# Chlorocebus sabaeus WAC, WW domain containing adaptor with coiled-coil

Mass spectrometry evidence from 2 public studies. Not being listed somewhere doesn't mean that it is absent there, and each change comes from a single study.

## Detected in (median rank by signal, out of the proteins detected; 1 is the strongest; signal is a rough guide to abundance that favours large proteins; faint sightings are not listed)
* Vero E6 cells; #3400 of 6100 (1 study)
* Vero E6 cells (Chlorocebus sabaeus with Severe acute respiratory syndrome coronavirus 2); #3500 of 6100 (1 study)
* COS-7 cells; #5300 of 7900 (1 study)